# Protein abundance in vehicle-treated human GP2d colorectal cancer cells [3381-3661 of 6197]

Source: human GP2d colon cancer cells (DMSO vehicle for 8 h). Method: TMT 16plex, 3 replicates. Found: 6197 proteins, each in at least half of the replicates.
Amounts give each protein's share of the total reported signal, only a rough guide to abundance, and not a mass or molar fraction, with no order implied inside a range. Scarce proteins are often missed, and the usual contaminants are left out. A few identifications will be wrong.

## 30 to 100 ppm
* AAAS – Aladin
* ABRACL – Costars family protein ABRACL
* ABRAXAS2 – BRISC complex subunit Abraxas 2
* ACOT11 – Acyl-coenzyme A thioesterase 11
* ADAM15 – Disintegrin and metalloproteinase domain-containing protein 15
* AGPAT3 – 1-acyl-sn-glycerol-3-phosphate acyltransferase gamma
* AIDA – Axin interactor, dorsalization-associated protein
* AKAP17A – A-kinase anchor protein 17A
* AKR1B10 – Aldo-keto reductase family 1 member B10
* ALG13 – UDP-N-acetylglucosamine transferase subunit ALG13
* ALKBH5 – RNA demethylase ALKBH5
* ANAPC2 – Anaphase-promoting complex subunit 2
* ANKS1A – Ankyrin repeat and SAM domain-containing protein 1A
* ANKZF1 – tRNA endonuclease ANKZF1
* AP1G2 – AP-1 complex subunit gamma-like 2
* AP1S1 – AP-1 complex subunit sigma-1A
* ARG2 – Arginase-2, mitochondrial
* ARID2 – AT-rich interactive domain-containing protein 2
* ARIH1 – E3 ubiquitin-protein ligase ARIH1
* ASPSCR1 – Tether containing UBX domain for GLUT4
* ATG7 – Ubiquitin-like modifier-activating enzyme ATG7
* ATP5F1E/ATP5F1EP2 – ATP synthase F(1) complex subunit epsilon, mitochondrial
* ATP5IF1 – ATPase inhibitor, mitochondrial
* ATP6V0A1 – V-type proton ATPase 116 kDa subunit a 1
* AURKB – Aurora kinase B
* BOLA2 – BolA-like protein 2
* C11orf54 – Ester hydrolase C11orf54
* C17orf75 – Protein Njmu-R1
* C1orf52 – UPF0690 protein C1orf52
* C2orf49 – Ashwin
* CABIN1 – Calcineurin-binding protein cabin-1
* CASP7 – Caspase-7
* CCDC25 – Coiled-coil domain-containing protein 25
* CCDC93 – Coiled-coil domain-containing protein 93
* CD47 – Leukocyte surface antigen CD47
* CDAN1 – Codanin-1
* CDK9 – Cyclin-dependent kinase 9
* CDKAL1 – Threonylcarbamoyladenosine tRNA methylthiotransferase
* CDS2 – Phosphatidate cytidylyltransferase 2
* CEP85 – Centrosomal protein of 85 kDa
* CERS2 – Ceramide synthase 2
* CETN3 – Centrin-3
* CHM – Rab proteins geranylgeranyltransferase component A 1
* CHTF18 – Chromosome transmission fidelity protein 18 homolog
* CMSS1 – Protein CMSS1
* COMMD4 – COMM domain-containing protein 4
* CTBP2 – C-terminal-binding protein 2
* CTPS2 – CTP synthase 2
* CTSZ – Cathepsin Z
* CWC22 – Pre-mRNA-splicing factor CWC22 homolog
* CYB561 – Transmembrane ascorbate-dependent reductase CYB561
* CYFIP2 – Cytoplasmic FMR1-interacting protein 2
* DCP1A – mRNA-decapping enzyme 1A
* DDX28 – Probable ATP-dependent RNA helicase DDX28
* DDX51 – ATP-dependent RNA helicase DDX51
* DECR2 – Peroxisomal 2,4-dienoyl-CoA reductase [(3E)-enoyl-CoA-producing]
* DGAT1 – Diacylglycerol O-acyltransferase 1
* DHX57 – Putative ATP-dependent RNA helicase DHX57
* DIABLO – Diablo IAP-binding mitochondrial protein
* DIAPH3 – Protein diaphanous homolog 3
* DNAJB14 – DnaJ homolog subfamily B member 14
* DNAJC21 – DnaJ homolog subfamily C member 21
* DNASE2 – Deoxyribonuclease-2-alpha
* DTD1 – D-aminoacyl-tRNA deacylase 1
* DUS1L – tRNA-dihydrouridine(16/17) synthase [NAD(P)(+)]-like
* DUS2 – tRNA-dihydrouridine(20) synthase [NAD(P)+]-like
* DUSP3 – Dual specificity protein phosphatase 3
* EDC3 – Enhancer of mRNA-decapping protein 3
* EEF1AKMT4/EEF1AKMT4-ECE2 – EEF1A lysine methyltransferase 4
* EIF1AD – Probable RNA-binding protein EIF1AD
* EMC3 – ER membrane protein complex subunit 3
* ENO2 – Gamma-enolase
* ENSA – Alpha-endosulfine
* ERCC3 – General transcription and DNA repair factor IIH helicase/translocase subunit XPB
* ERGIC2 – Endoplasmic reticulum-Golgi intermediate compartment protein 2
* ETFDH – Electron transfer flavoprotein-ubiquinone oxidoreductase, mitochondrial
* EXD2 – Exonuclease 3'-5' domain-containing protein 2
* EXOSC1 – Exosome complex component CSL4
* EXOSC5 – Exosome complex component RRP46
* EYA3 – Protein phosphatase EYA3
* EZH2 – Histone-lysine N-methyltransferase EZH2
* FA2H – Fatty acid 2-hydroxylase
* FADS2 – Acyl-CoA 6-desaturase
* FAM169A – Soluble lamin-associated protein of 75 kDa
* FAM83F – Protein FAM83F
* FBLN1 – Fibulin-1
* FHIP1A – FHF complex subunit HOOK-interacting protein 1A
* FLOT1 – Flotillin-1
* FLVCR1 – Choline/ethanolamine transporter FLVCR1
* FOXK2 – Forkhead box protein K2
* FRA10AC1 – Protein FRA10AC1
* FRG1 – Protein FRG1
* FSAF1 – 40S small subunit processome assembly factor 1
* FXN – Frataxin, mitochondrial
* GCAT – 2-amino-3-ketobutyrate coenzyme A ligase, mitochondrial
* GCFC2 – Intron Large complex component GCFC2
* GGA3 – ADP-ribosylation factor-binding protein GGA3
* GGT2P/GGT1/GGT3P – Inactive glutathione hydrolase 2
* GMPPA – Mannose-1-phosphate guanylyltransferase regulatory subunit alpha
* GNAS – Guanine nucleotide-binding protein G(s) subunit alpha isoforms short
* GNB1L – Guanine nucleotide-binding protein subunit beta-like protein 1
* GPX4 – Phospholipid hydroperoxide glutathione peroxidase GPX4
* GSDMD – Gasdermin-D
* H1-3 – Histone H1.3
* H2AC21 – Histone H2A type 2-B
* HACD2 – Very-long-chain (3R)-3-hydroxyacyl-CoA dehydratase 2
* HAGH – Hydroxyacylglutathione hydrolase, mitochondrial
* HAUS4 – HAUS augmin-like complex subunit 4
* HIRA – Protein HIRA
* HSPA2 – Heat shock-related 70 kDa protein 2
* IFT27 – Intraflagellar transport protein 27 homolog
* IMPA2 – Inositol monophosphatase 2
* INTS13 – Integrator complex subunit 13
* INTS14 – Integrator complex subunit 14
* INTS7 – Integrator complex subunit 7
* IQGAP2 – Ras GTPase-activating-like protein IQGAP2
* ISOC2 – Isochorismatase domain-containing protein 2
* JAK1 – Tyrosine-protein kinase JAK1
* KMT2A – Histone-lysine N-methyltransferase 2A
* KNOP1 – Lysine-rich nucleolar protein 1
* LACTB2 – Endoribonuclease LACTB2
* LSM6 – U6 snRNA-associated Sm-like protein LSm6
* LSM7 – U6 snRNA-associated Sm-like protein LSm7
* MAGT1 – Dolichyl-diphosphooligosaccharide--protein glycosyltransferase subunit MAGT1
* MECP2 – Methyl-CpG-binding protein 2
* MED16 – Mediator of RNA polymerase II transcription subunit 16
* METTL16 – RNA N(6)-adenosine-methyltransferase METTL16
* METTL2B – tRNA N(3)-cytidine methyltransferase METTL2B
* MFN1 – Mitofusin-1
* MICALL2 – MICAL-like protein 2
* MLF2 – Myeloid leukemia factor 2
* MLKL – Mixed lineage kinase domain-like protein
* MLLT1 – Protein ENL
* MMTAG2 – Multiple myeloma tumor-associated protein 2
* MOB4 – MOB-like protein phocein
* MPC2 – Mitochondrial pyruvate carrier 2
* MRFAP1 – MORF4 family-associated protein 1
* MRI1 – Methylthioribose-1-phosphate isomerase
* MRPL16 – Large ribosomal subunit protein uL16m
* MRPL41 – Large ribosomal subunit protein mL41
* MRPS11 – Small ribosomal subunit protein uS11m
* MRPS12 – Small ribosomal subunit protein uS12m
* MTARC2 – Mitochondrial amidoxime reducing component 2
* MTMR1 – Phosphatidylinositol-3-phosphate phosphatase MTMR1
* MTMR14 – Phosphatidylinositol-3,5-bisphosphate 3-phosphatase MTMR14
* NAA30 – N-alpha-acetyltransferase 30
* NBEAL2 – Neurobeachin-like protein 2
* NCAPG2 – Condensin-2 complex subunit G2
* NCS1 – Neuronal calcium sensor 1
* NDE1 – Nuclear distribution protein nudE homolog 1
* NDRG2 – Protein NDRG2
* NDRG3 – Protein NDRG3
* NDUFA6 – NADH dehydrogenase [ubiquinone] 1 alpha subcomplex subunit 6
* NDUFAF7 – Protein arginine methyltransferase NDUFAF7, mitochondrial
* NDUFS7 – NADH dehydrogenase [ubiquinone] iron-sulfur protein 7, mitochondrial
* NELFA – Negative elongation factor A
* NEU1 – Sialidase-1
* NFATC2IP – NFATC2-interacting protein
* NLE1 – Notchless protein homolog 1
* NOL9 – Polynucleotide 5'-hydroxyl-kinase NOL9
* NPM3 – Nucleoplasmin-3
* NRBF2 – Nuclear receptor-binding factor 2
* NTPCR – Cancer-related nucleoside-triphosphatase
* NUBP1 – Cytosolic Fe-S cluster assembly factor NUBP1
* NUDCD2 – NudC domain-containing protein 2
* NUDT15 – Nucleotide triphosphate diphosphatase NUDT15
* NUDT16 – U8 snoRNA-decapping enzyme
* NUDT16L1 – Tudor-interacting repair regulator protein
* OXR1 – Oxidation resistance protein 1
* P3H3 – Prolyl 3-hydroxylase 3
* PALLD – Palladin
* PALS2 – Protein PALS2
* PAWR – PRKC apoptosis WT1 regulator protein
* PCM1 – Pericentriolar material 1 protein
* PDPK1/PDPK2P – 3-phosphoinositide-dependent protein kinase 1
* PDZD8 – PDZ domain-containing protein 8
* PEA15 – Astrocytic phosphoprotein PEA-15
* PEX3 – Peroxisomal biogenesis factor 3
* PHGDH – D-3-phosphoglycerate dehydrogenase
* PHLDB1 – Pleckstrin homology-like domain family B member 1
* PIK3C2B – Phosphatidylinositol 4-phosphate 3-kinase C2 domain-containing subunit beta
* PIK3R1 – Phosphatidylinositol 3-kinase regulatory subunit alpha
* PLD3 – 5'-3' exonuclease PLD3
* PODXL – Podocalyxin
* POLE2 – DNA polymerase epsilon subunit 2
* POLR1E – DNA-directed RNA polymerase I subunit RPA49
* POLR1F – DNA-directed RNA polymerase I subunit RPA43
* POMP – Proteasome maturation protein
* PPP1CA – Serine/threonine-protein phosphatase PP1-alpha catalytic subunit
* PPP2R3A – Serine/threonine-protein phosphatase 2A regulatory subunit B'' subunit alpha
* PPP2R5E – Serine/threonine-protein phosphatase 2A 56 kDa regulatory subunit epsilon isoform
* PRKD2 – Serine/threonine-protein kinase D2
* PRMT3 – Protein arginine N-methyltransferase 3
* PRNP – Major prion protein
* PRXL2B – Prostamide/prostaglandin F synthase
* PSMF1 – Proteasome inhibitor PI31 subunit
* PSMG3 – Proteasome assembly chaperone 3
* PTPN2 – Tyrosine-protein phosphatase non-receptor type 2
* QTRT2 – Queuine tRNA-ribosyltransferase accessory subunit 2
* RABEP2 – Rab GTPase-binding effector protein 2
* RAD18 – E3 ubiquitin-protein ligase RAD18
* RAF1 – RAF proto-oncogene serine/threonine-protein kinase
* RBM5 – RNA-binding protein 5
* REEP4 – Receptor expression-enhancing protein 4
* RFT1 – Man(5)GlcNAc(2)-PP-dolichol translocation protein RFT1
* RNF214 – RING finger protein 214
* RNGTT – mRNA-capping enzyme
* RPAP2 – Putative RNA polymerase II subunit B1 CTD phosphatase RPAP2
* RTN1 – Reticulon-1
* RUSF1 – RUS family member 1
* SCAF8 – SR-related and CTD-associated factor 8
* SELENOI – Ethanolaminephosphotransferase 1
* SETD1A – Histone-lysine N-methyltransferase SETD1A
* SKIC2 – Superkiller complex protein 2
* SKP2 – S-phase kinase-associated protein 2
* SLC39A10 – Zinc transporter ZIP10
* SLC39A6 – Zinc transporter ZIP6
* SLC44A1 – Choline transporter-like protein 1
* SLC9A1 – Sodium/hydrogen exchanger 1
* SMAD4 – Mothers against decapentaplegic homolog 4
* SMIM12 – Small integral membrane protein 12
* SNTB2 – Beta-2-syntrophin
* SNUPN – Snurportin-1
* SNX30 – Sorting nexin-30
* SNX8 – Sorting nexin-8
* SORBS1 – Sorbin and SH3 domain-containing protein 1
* SRXN1 – Sulfiredoxin-1
* SSH3 – Protein phosphatase Slingshot homolog 3
* SSNA1 – Microtubule nucleation factor SSNA1
* SSR4 – Translocon-associated protein subunit delta
* STAM2 – Signal transducing adapter molecule 2
* STAU2 – Double-stranded RNA-binding protein Staufen homolog 2
* STEEP1 – STING ER exit protein
* STRN3 – Striatin-3
* SULT1A1/SULT1A2 – Sulfotransferase 1A1
* TBC1D14 – TBC1 domain family member 14
* TELO2 – Telomere length regulation protein TEL2 homolog
* TENT4B – Terminal nucleotidyltransferase 4B
* TEX264 – Testis-expressed protein 264
* TFAP2A – Transcription factor AP-2-alpha
* TGOLN2 – Trans-Golgi network integral membrane protein 2
* THEM6 – Protein THEM6
* THG1L – Probable tRNA(His) guanylyltransferase
* TIMM23/TIMM23B – Mitochondrial import inner membrane translocase subunit Tim23
* TJP3 – Tight junction protein ZO-3
* TMED3 – Transmembrane emp24 domain-containing protein 3
* TMEM201 – Transmembrane protein 201
* TMEM245 – Transmembrane protein 245
* TMEM38B – Trimeric intracellular cation channel type B
* TMEM97 – Sigma intracellular receptor 2
* TMX4 – Thioredoxin-related transmembrane protein 4
* TOPBP1 – DNA topoisomerase 2-binding protein 1
* TOR3A – Torsin-3A
* TPPP3 – Tubulin polymerization-promoting protein family member 3
* TPRG1L – Tumor protein p63-regulated gene 1-like protein
* TRAM1 – Translocating chain-associated membrane protein 1
* TRAPPC2L – Trafficking protein particle complex subunit 2-like protein
* TRAPPC3 – Trafficking protein particle complex subunit 3
* TRMT1L – tRNA (guanine(27)-N(2))-dimethyltransferase
* TRNAU1AP – tRNA selenocysteine 1-associated protein 1
* TSPAN6 – Tetraspanin-6
* TSPAN8 – Tetraspanin-8
* TTC38 – Tetratricopeptide repeat protein 38
* TTI1 – TELO2-interacting protein 1 homolog
* UBE2E1 – Ubiquitin-conjugating enzyme E2 E1
* USP3 – Ubiquitin carboxyl-terminal hydrolase 3
* USP54 – Ubiquitin carboxyl-terminal hydrolase 54
* UTP11 – Probable U3 small nucleolar RNA-associated protein 11
* UXS1 – UDP-glucuronic acid decarboxylase 1
* VPS16 – Vacuolar protein sorting-associated protein 16 homolog
* WBP2 – WW domain-binding protein 2
* WDR26 – WD repeat-containing protein 26
* WIPF2 – WAS/WASL-interacting protein family member 2
* XPO6 – Exportin-6
* YAP1 – Transcriptional coactivator YAP1
* YBX3 – Y-box-binding protein 3
* ZC3H13 – Zinc finger CCCH domain-containing protein 13
* ZC3H7A – Zinc finger CCCH domain-containing protein 7A
* ZCCHC9 – Zinc finger CCHC domain-containing protein 9
* ZNF318 – Zinc finger protein 318
* ZNF330 – Zinc finger protein 330